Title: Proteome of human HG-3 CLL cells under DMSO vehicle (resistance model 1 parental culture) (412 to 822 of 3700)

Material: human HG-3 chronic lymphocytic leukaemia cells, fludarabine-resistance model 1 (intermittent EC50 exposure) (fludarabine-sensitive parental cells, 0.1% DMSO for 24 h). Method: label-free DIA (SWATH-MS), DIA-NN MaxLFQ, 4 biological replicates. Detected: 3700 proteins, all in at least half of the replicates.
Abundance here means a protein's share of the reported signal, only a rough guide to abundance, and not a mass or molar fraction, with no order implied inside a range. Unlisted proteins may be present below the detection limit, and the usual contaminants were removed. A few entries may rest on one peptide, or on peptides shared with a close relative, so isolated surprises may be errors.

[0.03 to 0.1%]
symbol	accession
ABCE1	P61221
ABCF2	Q9UG63
ABHD14B	Q96IU4
ACAA2	P42765
ACADM	P11310
ACIN1	Q9UKV3
ACLY	P53396
ACTBL2	Q562R1
ACTR1A	P61163
ADH5	P11766
ADSS2	P30520
AIFM1	O95831
AIMP2	Q13155
AKR1A1	P14550
ALDH18A1	P54886
ALDH9A1	P49189
ALYREF	Q86V81
ANXA4	P09525
ANXA5	P08758
ANXA7	P20073
AP3B1	O00203
APEH	P13798
API5	Q9BZZ5
ARGLU1	Q9NWB6
ARL6IP5	O75915
ASNS	P08243
ATAD3A	Q9NVI7
ATP5ME	P56385
ATP5PD	O75947
ATP6V1A	P38606
ATXN10	Q9UBB4
BAG2	O95816
BAX	Q07812
BCAP31	P51572
BCLAF1	Q9NYF8
BLVRA	P53004
BTF3	P20290
BTF3L4	Q96K17
BUB3	O43684
CAB39	Q9Y376
CAND1	Q86VP6
CAPZA1	P52907
CASP1	P29466
CCAR2	Q8N163
CCDC124	Q96CT7
CCDC50	Q8IVM0
CD44	P16070
CD48	P09326
CD74	P04233
CHMP4B	Q9H444
CHORDC1	Q9UHD1
CIRBP	Q14011
COPB1	P53618
COPG1	Q9Y678
COQ9	O75208
CORO1C	Q9ULV4
CORO7	P57737
COX7C	P15954
CRNKL1	Q9BZJ0
CSDE1	O75534
CSK	P41240
CSTF2	P33240
CTPS1	P17812
CTSH	P09668
CYB5R3	P00387
DAZAP1	Q96EP5
DBI	P07108
DBNL	Q9UJU6
DCPS	Q96C86
DCTN2	Q13561
DDX17	Q92841
DDX46	Q7L014
DECR1	Q16698
DEK	P35659
DHX15	O43143
DLAT	P10515
DLD	P09622
DNAJC2	Q99543
DNAJC8	O75937
DR1	Q01658
DRG1	Q9Y295
DYNC1H1	Q14204
ECH1	Q13011
EDF1	O60869
EFTUD2	Q15029
EHD4	Q9H223
EIF3B	P55884
EIF3E	P60228
EIF3H	O15372
EIF3I	Q13347
EIF3L	Q9Y262
EIF3M	Q7L2H7
EIF4A3	P38919
EIF4B	P23588
EIF5A	P63241
EIF5B	O60841
EMG1	Q92979
ENO2	P09104
ENO3	P13929
ENTPD1	P49961
ERP44	Q9BS26
ESYT1	Q9BSJ8
ETFB	P38117
EWSR1	Q01844
EZR	P15311
FARSB	Q9NSD9
FERMT3	Q86UX7
FKBP5	Q13451
FLNB	O75369
FNBP1	Q96RU3
FSCN1	Q16658
G6PD	P11413
GALK1	P51570
GANAB	Q14697
GCN1	Q92616
GET3	O43681
GFM1	Q96RP9
GFPT1	Q06210
GLO1	Q04760
GLOD4	Q9HC38
GLRX3	O76003
GLS	O94925
GNAI3	P08754
GNL3	Q9BVP2
GNPNAT1	Q96EK6
GOT1	P17174
GRAP2	O75791
GRB2	P62993
GSR	P00390
GSTP1	P09211
HADH	Q16836
HADHA	P40939
HARS1	P12081
HAT1	O14929
HK1	P19367
HLA-DPB1	P04440
HLA-DQB1	P01920
HMGA1	P17096
HNRNPA1	P09651
HNRNPA3	P51991
HNRNPAB	Q99729
HNRNPC	P07910
HNRNPD	Q14103
HNRNPH3	P31942
HNRNPUL1	Q9BUJ2
HNRNPUL2	Q1KMD3
HSD17B12	Q53GQ0
ICAM1	P05362
IDH1	O75874
IMP3	Q9NV31
IMPA1	P29218
IQGAP1	P46940
IRF4	Q15306
JPT2	Q9H910
KARS1	Q15046
LANCL1	O43813
LASP1	Q14847
LMAN1	P49257
LMNB2	Q03252
LONP1	P36776
LSM6	P62312
LSP1	P33241
MACF1	Q9UPN3
MAP2K6	P52564
MAPK1	P28482
MAPRE1	Q15691
MAT2B	Q9NZL9
MRPL37	Q9BZE1
MRPL38	Q96DV4
MS4A1	P11836
MSH2	P43246
MTDH	Q86UE4
MVP	Q14764
MX1	P20591
MYBBP1A	Q9BQG0
MYL6	P60660
MZB1	Q8WU39
NAA10	P41227
NAPA	P54920
NDUFA13	Q9P0J0
NDUFA4	O00483
NDUFAB1	O14561
NDUFB11	Q9NX14
NDUFS1	P28331
NDUFS3	O75489
NDUFV2	P19404
NME1	P15531
NOC2L	Q9Y3T9
NOLC1	Q14978
NOP56	O00567
NOP58	Q9Y2X3
NPEPPS	P55786
NSDHL	Q15738
NSFL1C	Q9UNZ2
NSUN2	Q08J23
NUDT5	Q9UKK9
NUP153	P49790
NUP210	Q8TEM1
NUP50	Q9UKX7
OXCT1	P55809
PABPC1	P11940
PABPN1	Q86U42
PAFAH1B2	P68402
PAFAH1B3	Q15102
PCBP1	Q15365
PCMT1	P22061
PDAP1	Q13442
PDCD10	Q9BUL8
PDCD4	Q53EL6
PDCD6IP	Q8WUM4
PDHB	P11177
PDS5A	Q29RF7
PEF1	Q9UBV8
PES1	O00541
PFAS	O15067
PFDN1	O60925
PFDN6	O15212
PFKL	P17858
PFKP	Q01813
PGAM5	Q96HS1
PGLS	O95336
PLEK	P08567
PMPCB	O75439
PMVK	Q15126
POGZ	Q7Z3K3
POLR1D	P0DPB6
POLR2A	P24928
POLR2E	P19388
PPAT	Q06203
PPP1CA	P62136
PQBP1	O60828
PRDX3	P30048
PRKCD	Q05655
PRMT5	O14744
PRPF6	O94906
PRPF8	Q6P2Q9
PSMB3	P49720
PSMB9	P28065
PSMC1	P62191
PSMC2	P35998
PSMC3	P17980
PSMC4	P43686
PSMC6	P62333
PSMD11	O00231
PSMD12	O00232
PSMD13	Q9UNM6
PSMD14	O00487
PSMD3	O43242
PSMD6	Q15008
PSME3	P61289
PTPN1	P18031
PTPN6	P29350
QARS1	P47897
R3HCC1	Q9Y3T6
RAB18	Q9NP72
RAB8A	P61006
RAC2	P15153
RAD1	O60671
RAD23B	P54727
RBBP7	Q16576
RBBP9	O75884
RBM12	Q9NTZ6
RBM23	Q86U06
RBM3	P98179
RBMX	P38159
RCC1	P18754
RCC2	Q9P258
RHOG	P84095
RNPS1	Q15287
RPL10	P27635
RPL21	P46778
RPL24	P83731
RPL38	P63173
RPL9	P32969
RPLP0	P05388
RPS17	P08708
RRM1	P23921
RRM2	P31350
RTRAF	Q9Y224
RUVBL1	Q9Y265
SAE1	Q9UBE0
SAFB	Q15424
SARS1	P49591
SDHA	P31040
SEC31A	O94979
SEPTIN1	Q8WYJ6
SEPTIN6	Q14141
SF3A1	Q15459
SF3A3	Q12874
SF3B1	O75533
SF3B3	Q15393
SLAMF1	Q13291
SLC25A3	Q00325
SLC3A2	P08195
SLIRP	Q9GZT3
SMAP2	Q8WU79
SMARCB1	Q12824
SNRNP200	O75643
SNRPB2	P08579
SNRPF	P62306
SNU13	P55769
SPCS3	P61009
SPTBN1	Q01082
SRM	P19623
SRP14	P37108
SRP68	Q9UHB9
SRRM2	Q9UQ35
SRRT	Q9BXP5
SRSF2	Q01130
SRSF7	Q16629
SSR1	P43307
SSRP1	Q08945
STAT1	P42224
STIP1	P31948
TANGO2	Q6ICL3
TBCA	O75347
TCEA1	P23193
THRAP3	Q9Y2W1
TIMM23	O14925
TMED10	P49755
TMEM33	P57088
TMPO	P42166
TMX1	Q9H3N1
TNPO1	Q92973
TOMM40	O96008
TOMM70	O94826
TPR	P12270
TRA2A	Q13595
TRMT112	Q9UI30
TUBA1C	Q9BQE3
TUBA4A	P68366
TXNDC17	Q9BRA2
U2AF2	P26368
U2SURP	O15042
UBE2K	P61086
UBE2M	P61081
UPF1	Q92900
UQCRB	P14927
UQCRC1	P31930
USP14	P54578
USP34	Q70CQ2
USP5	P45974
USP7	Q93009
VASP	P50552
VCL	P18206
VPS26A	O75436
VPS29	Q9UBQ0
VPS35	Q96QK1
VWA8	A3KMH1
WAS	P42768
WDR18	Q9BV38
WDR77	Q9BQA1
WIPF1	O43516
XRN2	Q9H0D6
YWHAH	Q04917
YWHAQ	P27348
ZNF207	O43670
ZNF3	P17036
ZRANB2	O95218

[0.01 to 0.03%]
symbol	protein_id
AARS1	P49588
ACAT2	Q9BWD1
ACOT1	Q86TX2
ACSL1	P33121
ADAR	P55265
ADSL	P30566
ALDH2	P05091
AP2A1	O95782
CAPN1	P07384
CSTB	P04080
CYC1	P08574
DDX42	Q86XP3
DSTN	P60981
ETFA	P13804
F11R	Q9Y624
FDXR	P22570
GLUD1	P00367
GNG5	P63218
GRPEL1	Q9HAV7
HSD17B4	P51659
KPNA2	P52292
LYSMD2	Q8IV50
MLEC	Q14165
MRPL12	P52815
NAA15	Q9BXJ9
NARS1	O43776
NT5DC1	Q5TFE4
NUDT21	O43809
PGM1	P36871
PPIF	P30405
PSMD2	Q13200
PSMD9	O00233
PSMG1	O95456
RAB8B	Q92930
RECQL	P46063
RO60	P10155
RPN2	P04844
RSU1	Q15404
SEPTIN11	Q9NVA2
SNW1	Q13573
SNX3	O60493
STOML2	Q9UJZ1
SUCLG2	Q96I99
TBCB	Q99426
TCERG1	O14776
TCOF1	Q13428
TOR1AIP1	Q5JTV8
TPD52L2	O43399
TRA2B	P62995
UFC1	Q9Y3C8
VAMP8	Q9BV40
ZYX	Q15942